Delta-aminolevulinic acid dehydratase (hemB-1), Pseudomonas putida

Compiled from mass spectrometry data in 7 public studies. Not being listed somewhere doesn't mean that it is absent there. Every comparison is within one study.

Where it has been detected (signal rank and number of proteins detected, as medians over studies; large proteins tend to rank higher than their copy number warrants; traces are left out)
cultured cells; no. 400 of 1800 (7 studies, 120 to 560)

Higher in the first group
Pseudomonas putida KT2440 wild-type strain cultures; acetate vs glucose as carbon source: 2.2x (n=3)
Pseudomonas putida KT2440 wild-type strain cultures; glucose with acetate vs glucose alone: 2.5x (n=3)
Pseudomonas putida KT2440 engineered strain 2595; 48 h vs 8 h in deepwell plates: 1.6x (n=3)
Pseudomonas putida KT2440 isoprenol-producing CRISPRi strains; CRISPRi of PP_0812, PP_0815 vs control strain: 1.6x (n=3)